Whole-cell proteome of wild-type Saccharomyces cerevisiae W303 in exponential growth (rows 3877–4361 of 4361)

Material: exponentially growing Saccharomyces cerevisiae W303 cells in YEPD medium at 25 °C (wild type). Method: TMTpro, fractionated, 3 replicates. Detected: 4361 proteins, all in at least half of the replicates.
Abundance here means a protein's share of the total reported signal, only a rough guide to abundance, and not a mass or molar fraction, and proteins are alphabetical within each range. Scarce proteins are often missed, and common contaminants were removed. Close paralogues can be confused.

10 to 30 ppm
ADF1 (Antisense of depressing factor protein 1); AI4 (Intron-encoded DNA endonuclease aI4); AI5_ALPHA (Intron-encoded DNA endonuclease aI5 alpha); AIM4 (Altered inheritance of mitochondria protein 4); ALK2 (Serine/threonine-protein kinase Haspin homolog ALK2); APC11 (Anaphase-promoting complex subunit 11); APC2 (Anaphase-promoting complex subunit 2); ARG82 (Inositol polyphosphate multikinase); ART10 (Arrestin-related trafficking adapter 10); ATC1 (Protein ATC1/LIC4); ATG11 (Autophagy-related protein 11); ATG3 (Autophagy-related protein 3); ATG7 (Ubiquitin-like modifier-activating enzyme ATG7); AUR1 (Inositol phosphorylceramide synthase catalytic subunit AUR1); AVT4 (Vacuolar amino acid transporter 4); AZF1 (Transcription factor AZF1); BBP1 (Spindle pole component BBP1); BIT61 (Target of rapamycin complex 2 subunit BIT61); BRR6 (Nucleus export protein BRR6); BSD2 (Metal homeostatis protein BSD2); BTT1 (Nascent polypeptide-associated complex subunit beta-2); BUD13 (Pre-mRNA-splicing factor CWC26); CCZ1 (Vacuolar fusion protein CCZ1); CDC8 (Thymidylate kinase); CIA1 (Cytosolic iron-sulfur protein assembly protein 1); CNN1 (Inner kinetochore subunit CNN1).
COQ10 (Coenzyme Q-binding protein COQ10, mitochondrial); COX16 (Cytochrome c oxidase assembly protein COX16, mitochondrial); COX18 (Cytochrome c oxidase assembly protein COX18, mitochondrial); COX26 (Cytochrome c oxidase subunit 26, mitochondrial); CPR8 (Peptidyl-prolyl cis-trans isomerase CYP8); CSM1 (Monopolin complex subunit CSM1); CSM3 (Chromosome segregation in meiosis protein 3); CTK3 (CTD kinase subunit gamma); DBR1 (Lariat debranching enzyme); DCG1 (Protein DCG1); DIG2 (Down-regulator of invasive growth 2); DMA2 (E3 ubiquitin-protein ligase DMA2); DUG3 (Probable glutamine amidotransferase DUG3); DXO1 (Decapping and exoribonuclease protein 1); DYN3 (Cytoplasmic dynein intermediate light chain DYN3); EAF7 (Chromatin modification-related protein EAF7); EGO2 (Protein EGO2); ENV7 (Serine/threonine-protein kinase ENV7); ESC2 (Protein ESC2); ESP1 (Separin); FAA2 (Long-chain-fatty-acid--CoA ligase 2); FAU1 (5-formyltetrahydrofolate cyclo-ligase); FMP32 (Protein FMP32, mitochondrial); FRT1 (Protein HPH1); FUS1 (Nuclear fusion protein FUS1); FYV10 (GID complex subunit 9).
GCG1 (Glutathione-specific gamma-glutamylcyclotransferase); GCR1 (Glycolytic genes transcriptional activator GCR1); GEP5 (Genetic interactor of prohibitin 5, mitochondrial); GLN3 (Nitrogen regulatory protein GLN3); GND2 (6-phosphogluconate dehydrogenase, decarboxylating 2); GOT1 (Protein transport protein GOT1); GPR1 (G protein-coupled receptor GPR1); HAP5 (Transcriptional activator HAP5); HIM1 (Protein HIM1); HMS1 (Probable transcription factor HMS1); HOF1 (Cytokinesis protein 2); HUB1 (Ubiquitin-like modifier HUB1); IDS2 (IME2-dependent-signaling protein); IKI1 (Elongator complex protein 5); ILM1 (Protein ILM1); IMA3 (Oligo-1,6-glucosidase IMA3); INA22 (Inner membrane assembly complex subunit 22); IRC19 (Increased recombination centers protein 19); IST3 (U2 snRNP component IST3); ISY1 (Pre-mRNA-splicing factor ISY1); JHD1 (JmjC domain-containing histone demethylation protein 1); KDX1 (Serine/threonine-protein kinase KDX1); KIP2 (Kinesin-like protein KIP2); KKQ8 (Probable serine/threonine-protein kinase KKQ8); LCB3 (Dihydrosphingosine 1-phosphate phosphatase LCB3); LEU5 (Mitochondrial carrier protein LEU5).
LIF1 (Non-homologous end-joining factor LIF1); LPL1 (Lipid droplet phospholipase 1); MCM1 (Pheromone receptor transcription factor); MEI4 (Meiosis-specific protein MEI4); MET1 (Uroporphyrinogen-III C-methyltransferase); MET16 (Phosphoadenosine phosphosulfate reductase); MGL2 (Monoacylglycerol lipase); MIF2 (Inner kinetochore subunit MIF2); MIP1 (DNA polymerase gamma); MIP6 (RNA-binding protein MIP6); MIX17 (Mitochondrial intermembrane space cysteine motif-containing protein MIX17); MMP1 (S-methylmethionine permease 1); MMS4 (Crossover junction endonuclease MMS4); MNL1 (ER degradation-enhancing alpha-mannosidase-like protein 1); MRE11 (Double-strand break repair protein MRE11); MRF1 (Peptide chain release factor 1, mitochondrial); MSS18 (Protein MSS18); MTC2 (Maintenance of telomere capping protein 2); MUM2 (Protein MUM2); MXR2 (Peptide methionine sulfoxide reductase 2); NAM8 (Protein NAM8); NBP2 (NAP1-binding protein 2); NDD1 (Nuclear division defective protein 1); NNF1 (Kinetochore-associated protein NNF1); NRM1 (Transcription factor NRM1); NTR2 (Pre-mRNA-splicing factor NTR2).
OCA6 (Putative tyrosine-protein phosphatase OCA6); OM14 (Mitochondrial outer membrane protein OM14); OMA1 (Mitochondrial metalloendopeptidase OMA1); ORM1 (Protein ORM1); OST2 (Dolichyl-diphosphooligosaccharide--protein glycosyltransferase subunit OST2); OST6 (Dolichyl-diphosphooligosaccharide--protein glycosyltransferase subunit OST6); PDS1 (Securin); PEP7 (Vacuolar segregation protein PEP7); PET117 (Protein PET117, mitochondrial); PEX7 (Peroxisomal targeting signal 2 receptor); PFA4 (Palmitoyltransferase PFA4); PIN2 ([PSI+] induction protein 2); PKP1 ([Pyruvate dehydrogenase (acetyl-transferring)] kinase 1, mitochondrial); PKP2 ([Pyruvate dehydrogenase (acetyl-transferring)] kinase 2, mitochondrial); PLB2 (Lysophospholipase 2); PMT5 (Dolichyl-phosphate-mannose--protein mannosyltransferase 5); POP6 (Ribonucleases P/MRP protein subunit POP6); PPQ1 (Serine/threonine-protein phosphatase PPQ); PRP16 (Pre-mRNA-splicing factor ATP-dependent RNA helicase PRP16); PRP38 (Pre-mRNA-splicing factor 38); PSD2 (Phosphatidylserine decarboxylase proenzyme 2); PSF2 (DNA replication complex GINS protein PSF2); PUT3 (Proline utilization trans-activator); RAD14 (DNA repair protein RAD14); RAD18 (Postreplication repair E3 ubiquitin-protein ligase RAD18); RAD2 (DNA repair protein RAD2).
RAD4 (DNA repair protein RAD4); RAD61 (Protein RAD61); RCR1 (Protein RCR1); RIM8 (pH-response regulator protein palF/RIM8); RMR1 (Reduced meiotic recombination protein 1); RPL29 (Large ribosomal subunit protein eL29); RRG8 (Required for respiratory growth protein 8, mitochondrial); RSA1 (Ribosome assembly 1 protein); RTK1 (Probable serine/threonine-protein kinase RTK1); SAF1 (SCF-associated factor 1); SAY1 (Steryl acetyl hydrolase 1); SCD5 (Protein SCD5); SDC1 (COMPASS component SDC1); SDS3 (Transcriptional regulatory protein SDS3); SEI1 (Seipin); SFP1 (Transcription factor SFP1); SHO1 (High osmolarity signaling protein SHO1); SIP2 (SNF1 protein kinase subunit beta-2); SIZ1 (E3 SUMO-protein ligase SIZ1); SKP2 (F-box protein SKP2); SME1 (Small nuclear ribonucleoprotein E); SMF2 (Manganese transporter SMF2); SNA4 (Protein SNA4); SNF8 (Vacuolar-sorting protein SNF8); SNG1 (Nitrosoguanidine resistance protein SNG1); SNN1 (Biogenesis of lysosome-related organelles complex 1 subunit SNN1).
SPC1 (Signal peptidase complex subunit 1); SPC25 (Kinetochore protein SPC25); SPE1 (Ornithine decarboxylase); SRB6 (Mediator of RNA polymerase II transcription subunit 22); SRL2 (Protein SRL2); SRL3 (Protein SRL3); SSB2 (Ribosome-associated molecular chaperone SSB2); SSN2 (Mediator of RNA polymerase II transcription subunit 13); SSN3 (Meiotic mRNA stability protein kinase SSN3); STB5 (Protein STB5); STE7 (Serine/threonine-protein kinase STE7); SUN4 (Probable secreted beta-glucosidase SUN4); SWC7 (SWR1-complex protein 7); SYT1 (Arf guanine nucleotide exchange factor SYT1); TAF13 (Transcription initiation factor TFIID subunit 13); TDA11 (Topoisomerase I damage affected protein 11); TDA5 (Uncharacterized oxidoreductase TDA5); TEA1 (TY1 enhancer activator); TEC1 (Ty transcription activator TEC1); TEM1 (Protein TEM1); TFC6 (Transcription factor tau 91 kDa subunit); THP1 (Nuclear mRNA export protein THP1); TOS4 (Protein TOS4); TPC1 (Mitochondrial thiamine pyrophosphate carrier 1); TPN1 (Vitamin B6 transporter TPN1); TPO2 (Polyamine transporter 2).
TPO5 (Polyamine transporter TPO5); TRK1 (High-affinity potassium transport protein); TUB4 (Tubulin gamma chain); UAF30 (Upstream activation factor subunit UAF30); UGA3 (Transcriptional activator protein UGA3); UPS2 (Protein UPS2, mitochondrial); VAC17 (vacuole-related protein 17); VHS3 (Phosphopantothenoylcysteine decarboxylase subunit VHS3); VID28 (GID complex subunit 5); VPS20 (Vacuolar protein sorting-associated protein 20); VPS28 (Vacuolar protein sorting-associated protein 28); VPS38 (Vacuolar protein sorting-associated protein 38); VPS70 (Vacuolar protein sorting-associated protein 70); YAT2 (Carnitine O-acetyltransferase YAT2); YBR071W (Uncharacterized protein YBR071W); YBR126W-A (Uncharacterized protein YBR126W-A); YDL129W (Uncharacterized protein YDL129W); YDR018C (Uncharacterized acyltransferase YDR018C); YDR249C (Uncharacterized protein YDR249C); YDR541C (Putative uncharacterized oxidoreductase YDR541C); YEL025C (Uncharacterized protein YEL025C); YEL1 (Guanine-nucleotide exchange factor YEL1); YER034W (Uncharacterized protein YER034W); YGK3 (Glycogen synthase kinase-3 homolog YGK3); YGL108C (Uncharacterized protein YGL108C); YHR078W (Uncharacterized protein YHR078W).
YHR138C (Uncharacterized protein YHR138C); YIL001W (Ankyrin repeat-containing protein YIL001W); YJR011C (Uncharacterized protein YJR011C); YJU2 (Splicing factor YJU2); YKE2 (Prefoldin subunit 6); YKU70 (ATP-dependent DNA helicase II subunit 1); YLR352W (F-box protein YLR352W); YMD8 (Putative nucleotide-sugar transporter YMD8); YMR087W (Probable ADP-ribose 1''-phosphate phosphatase YML087W); YMR1 (Phosphoinositide 3-phosphatase); YMR160W (Uncharacterized protein YMR160W); YOR342C (Uncharacterized protein YOR342C); YPL107W (UPF0651 protein YPL107W, mitochondrial); YPL113C (Putative 2-hydroxyacid dehydrogenase YPL113C); YPR003C (Putative sulfate transporter YPR003C); YPR010C-A (UPF0495 protein YPR010C-A); YPR011C (Uncharacterized mitochondrial carrier YPR011C); YPS7 (Aspartic proteinase yapsin-7); YUR1 (Probable mannosyltransferase YUR1); ZIM17 (Mitochondrial protein import protein ZIM17).

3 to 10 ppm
AAD16 (Putative aryl-alcohol dehydrogenase AAD16); AFT1 (Iron-regulated transcriptional activator AFT1); AHC2 (ADA histone acetyltransferase complex component 2); AI2 (Putative COX1/OXI3 intron 2 protein); AIM22 (Putative lipoate-protein ligase A); AIM34 (Altered inheritance of mitochondria protein 34, mitochondrial); AMD2 (Probable amidase); ANB1 (Eukaryotic translation initiation factor 5A-2); APC9 (Anaphase-promoting complex subunit 9); APJ1 (J domain-containing protein APJ1); ARG80 (Arginine metabolism regulation protein I); ARO80 (Transcriptional activator ARO80); ASK1 (DASH complex subunit ASK1).
ATG1 (Serine/threonine-protein kinase ATG1); ATG15 (Putative lipase ATG15); ATG34 (Autophagy-related protein 34); ATG9 (Autophagy-related protein 9); AVT6 (Vacuolar amino acid transporter 6); BDF2 (Bromodomain-containing factor 2); BET5 (Trafficking protein particle complex subunit BET5); BFA1 (Mitotic check point protein BFA1); BIR1 (Chromosomal passenger complex protein BIR1); BOL2 (BolA-like protein 2); BOR1 (Boron transporter 1); CAD1 (AP-1-like transcription factor YAP2); CBT1 (Cytochrome b termination protein 1).
CCE1 (Cruciform cutting endonuclease 1, mitochondrial); CDC23 (Anaphase-promoting complex subunit CDC23); CDC40 (Pre-mRNA-processing factor 17); CDD1 (Cytidine deaminase); CHL1 (ATP-dependent DNA helicase CHL1); CHS7 (Chitin synthase export chaperone); CLB1 (G2/mitotic-specific cyclin-1); CLB3 (G2/mitotic-specific cyclin-3); CLB5 (S-phase entry cyclin-5); CLN2 (G1/S-specific cyclin CLN2); COX1 (Cytochrome c oxidase subunit 1); CPD1 (2',3'-cyclic-nucleotide 3'-phosphodiesterase); CRD1 (Cardiolipin synthase (CMP-forming)).
CSE4 (Histone H3-like centromeric protein CSE4); CSM4 (Chromosome segregation in meiosis protein 4); CUP2 (Transcriptional activator protein CUP2); CWC23 (Pre-mRNA-splicing factor CWC23); DAD3 (DASH complex subunit DAD3); DAL82 (Protein DAL82); DAM1 (DASH complex subunit DAM1); DCI1 (Delta(3,5)-Delta(2,4)-dienoyl-CoA isomerase); DCW1 (Mannan endo-1,6-alpha-mannosidase DCW1); DLS1 (Protein DLS1); DOC1 (Anaphase-promoting complex subunit DOC1); DPB11 (DNA replication regulator DPB11); DSC2 (DSC E3 ubiquitin ligase complex subunit 2).
DSC3 (DSC E3 ubiquitin ligase complex subunit 3); DSE3 (Protein DSE3); DSN1 (Kinetochore-associated protein DSN1); ECI1 (3,2-trans-enoyl-CoA isomerase); ECM18 (Protein ECM18); ECM9 (Protein ECM9); ENB1 (Siderophore iron transporter ENB1); ERC1 (Ethionine resistance-conferring protein 1); ERV14 (ER-derived vesicles protein ERV14); ESL1 (EST/SMG-like protein 1); ETP1 (RING finger protein ETP1); EUC1 (Transcription factor-like protein EUC1); EXO1 (Exodeoxyribonuclease 1).
FDO1 (Protein FDO1); FEX2 (Fluoride export protein 2); FIR1 (Factor interacting with REF2); FLP1 (Site-specific recombinase Flp); FPS1 (Glycerol uptake/efflux facilitator protein); GLG2 (Glycogenin-2); GPI1 (Phosphatidylinositol N-acetylglucosaminyltransferase subunit GPI1); GPI11 (Glycosylphosphatidylinositol anchor biosynthesis protein 11); GPX1 (Glutathione peroxidase-like peroxiredoxin 1); HAP2 (Transcriptional activator HAP2); HEM25 (Mitochondrial glycine transporter); HIT1 (Protein HIT1); HLR1 (Protein HLR1).
HO (Homothallic switching endonuclease); HOP2 (Homologous-pairing protein 2); HOS1 (Histone deacetylase HOS1); HOT1 (High-osmolarity-induced transcription protein 1); HOT13 (Helper of Tim protein 13); HPA2 (Histone acetyltransferase HPA2); IBD2 (Protein IBD2); IES5 (Ino eighty subunit 5); IME4 (N(6)-adenosine-methyltransferase IME4); INO1 (Inositol-3-phosphate synthase); IRC15 (Increased recombination centers protein 15); IRC3 (Putative ATP-dependent helicase IRC3); IRC4 (Uncharacterized protein IRC4).
ISR1 (Serine/threonine-protein kinase ISR1); JJJ3 (Diphthamide biosynthesis protein 4); KAR4 (Karyogamy protein KAR4); KIP1 (Kinesin-like protein KIP1); KTR5 (Probable mannosyltransferase KTR5); LCL3 (Probable endonuclease LCL3); LIN1 (Protein LIN1); LSM5 (LSM complex subunit LSM5); LST7 (Protein LST7); MCM10 (Minichromosome maintenance protein 10); MCM21 (Inner kinetochore subunit MCM21); MDM12 (Mitochondrial distribution and morphology protein 12); MDM30 (Mitochondrial distribution and morphology protein 30).
MED2 (Mediator of RNA polymerase II transcription subunit 2); MHO1 (MEMO1 family protein MHO1); MIM2 (Mitochondrial import protein 2); MKK1 (MAP kinase kinase MKK1/SSP32); MLH2 (DNA mismatch repair protein MLH2); MND2 (Anaphase-promoting complex subunit MND2); MNN4 (Mannosyltransferase regulator 4); MON1 (Vacuolar fusion protein MON1); MPC1 (Mitochondrial pyruvate carrier 1); MPC2 (Mitochondrial pyruvate carrier 2); MRM2 (rRNA methyltransferase 2, mitochondrial); MRPS12 (Small ribosomal subunit protein uS12m); MRS2 (Magnesium transporter MRS2, mitochondrial).
MRX3 (MIOREX complex component 3); MRX4 (MIOREX complex component 4); MSC2 (Probable zinc transporter MSC2); MSN1 (Protein MSN1); MTC3 (Maintenance of telomere capping protein 3, mitochondrial); MTM1 (Mitochondrial carrier protein MTM1); MUS81 (Crossover junction endonuclease MUS81); NSE5 (Non-structural maintenance of chromosome element 5); OAF3 (Oleate activated transcription factor 3); OSW1 (Outer spore wall protein 1); PCD1 (Peroxisomal coenzyme A diphosphatase 1, peroxisomal); PCL7 (PHO85 cyclin-7); PET111 (Protein PET111, mitochondrial).
PET130 (Protein PET130); PET494 (COX3 mRNA-specific translational activator PET494); PEX2 (Peroxisomal biogenesis factor 2); PEX32 (Peroxisomal membrane protein PEX32); PGS1 (CDP-diacylglycerol--glycerol-3-phosphate 3-phosphatidyltransferase); PIP2 (Peroxisome proliferation transcriptional regulator); PLB3 (Lysophospholipase 3); PNS1 (Protein PNS1); PPR1 (Pyrimidine pathway regulatory protein 1); PPS1 (Dual specificity protein phosphatase PPS1); PRP18 (Pre-mRNA-splicing factor 18); PSF3 (DNA replication complex GINS protein PSF3); PSH1 (RING finger protein PSH1).
PTP2 (Tyrosine-protein phosphatase 2); PTR3 (SPS-sensor component PTR3); PUT1 (Proline dehydrogenase, mitochondrial); QDR2 (Quinidine resistance protein 2); RAD17 (DNA damage checkpoint control protein RAD17); RAD34 (DNA repair protein RAD34); RAD54 (DNA repair and recombination protein RAD54); RAV2 (Regulator of V-ATPase in vacuolar membrane protein 2); RDS1 (Regulator of drug sensitivity 1); RDS3 (Pre-mRNA-splicing factor RDS3); REV1 (DNA repair protein REV1); REV3 (DNA polymerase zeta catalytic subunit); RGT1 (Glucose transport transcription regulator RGT1).
RIM13 (Calpain-like protease 1); RME1 (Zinc finger protein RME1); RPL22B (Large ribosomal subunit protein eL22B); RRG1 (Required for respiratory growth protein 1, mitochondrial); RRI1 (COP9 signalosome complex subunit 5); RRI2 (COP9 signalosome complex subunit 10); RRN10 (RNA polymerase I-specific transcription initiation factor RRN10); RRN6 (RNA polymerase I-specific transcription initiation factor RRN6); RTC4 (Restriction of telomere capping protein 4); RTR2 (RNA polymerase II subunit B1 CTD phosphatase RTR2); SCW11 (Probable family 17 glucosidase SCW11); SGS1 (ATP-dependent helicase SGS1); SHE1 (Mitotic spindle-associated protein SHE1).
SKM1 (Serine/threonine-protein kinase SKM1); SLD7 (Mitochondrial morphogenesis protein SLD7); SLX4 (Structure-specific endonuclease subunit SLX4); SLX5 (E3 ubiquitin-protein ligase complex SLX5-SLX8 subunit SLX5); SMP3 (GPI mannosyltransferase 4); SNA3 (Protein SNA3); SNM1 (Ribonuclease MRP protein subunit SNM1); SNT2 (E3 ubiquitin-protein ligase SNT2); SNT309 (Pre-mRNA-splicing factor SNT309); SOH1 (Mediator of RNA polymerase II transcription subunit 31); SPC19 (DASH complex subunit SPC19); SPC24 (Kinetochore protein SPC24); SPP2 (Pre-mRNA-splicing factor SPP2).
SPS19 (Peroxisomal 2,4-dienoyl-CoA reductase SPS19 [(3E)-enoyl-CoA-producing]); SRB5 (Mediator of RNA polymerase II transcription subunit 18); SRF1 (Regulator of phospholipase D SRF1); SRO77 (Lethal(2) giant larvae protein homolog SRO77); SSK22 (Serine/threonine-protein kinase SSK22); SSN8 (RNA polymerase II holoenzyme cyclin-like subunit); SSY1 (SPS-sensor component SSY1); STB4 (Probable transcriptional regulatory protein STB4); STF2 (ATPase-stabilizing factor 15 kDa protein); STP1 (Transcription factor STP1); SUT1 (Sterol uptake protein 1); SWD3 (COMPASS component SWD3); SWE1 (Mitosis inhibitor protein kinase SWE1).
TDA7 (Topoisomerase I damage affected protein 7); TEL1 (Serine/threonine-protein kinase TEL1); TGL2 (Triacylglycerol lipase 2); TMN2 (Transmembrane 9 superfamily member 2); TOP3 (DNA topoisomerase 3); TPO1 (Polyamine transporter 1); TUS1 (Rho1 guanine nucleotide exchange factor TUS1); TY2B-C (Transposon Ty2-C Gag-Pol polyprotein); UBP16 (Ubiquitin carboxyl-terminal hydrolase 16); UBX6 (UBX domain-containing protein 6); ULP2 (Ubiquitin-like-specific protease 2); UMP1 (Proteasome maturation factor UMP1); UPS3 (Protein UPS3, mitochondrial).
URC2 (Uracil catabolism protein 2); VFA1 (VPS4-associated protein 1); VIK1 (Spindle pole body-associated protein VIK1); VPS36 (Vacuolar protein-sorting-associated protein 36); YAP5 (AP-1-like transcription factor YAP5); YAP7 (AP-1-like transcription factor YAP7); YAT1 (Putative mitochondrial carnitine O-acetyltransferase); YBL059W (Uncharacterized protein YBL059W); YBR096W (Probable thioesterase YBR096W); YBR220C (Uncharacterized membrane protein YBR220C); YDL180W (Uncharacterized membrane protein YDL180W); YDR090C (Uncharacterized membrane protein YDR090C); YEN1 (Holliday junction resolvase YEN1).
YGR168C (Uncharacterized protein YGR168C); YHL017W (Uncharacterized membrane protein YHL071W); YHR122W (MIP18 family protein YHR122W); YIL055C (Uncharacterized protein YIL055C); YJL016W (Uncharacterized protein YJL016W); YJL133C-A (Uncharacterized protein YJL133C-A); YJL206C (Putative transcriptional regulatory protein YJL206C); YJL218W (Putative acetyltransferase YJL218W); YJR107C-A (Uncharacterized protein YJR107C-A); YKL069W (Free methionine-R-sulfoxide reductase); YKL133C (Protein MRG3-like); YKL162C (Protein arginine methyltransferase NDUFAF7 homolog, mitochondrial); YLR036C (Uncharacterized protein YLR036C).
YLR271W (Uncharacterized protein YLR271W); YML037C (Uncharacterized protein YML037C); YML100W-A (Uncharacterized protein YML100W-A); YMR122W-A (Uncharacterized endoplasmic reticulum membrane protein YMR122W-A); YNL190W (Hydrophilin YNL190W); YNL208W (Uncharacterized protein YNL208W); YNL234W (Uncharacterized globin-like protein YNL234W); YNR066C (Uncharacterized membrane glycoprotein YNR066C); YOR062C (Uncharacterized protein YOR062C); YOR097C (Uncharacterized protein YOR097C); YOR389W (Uncharacterized protein YOR389W); YOS1 (Protein transport protein YOS1); YPL068C (Uncharacterized protein YPL068C).
YPL108W (Uncharacterized protein YPL108W); YPL162C (Vacuolar membrane protein YPL162C); YPR071W (Uncharacterized membrane protein YPR071W); YPT11 (GTP-binding protein YPT11); YRF1-7 (Y' element ATP-dependent helicase protein 1 copy 7); YRM1 (Zinc finger transcription factor YRM1); YSF3 (RDS3 complex subunit 10); YTH1 (mRNA 3'-end-processing protein YTH1).

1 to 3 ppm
PEX28 (Peroxisomal membrane protein PEX28); YSW1 (Spore-specific protein YSW1).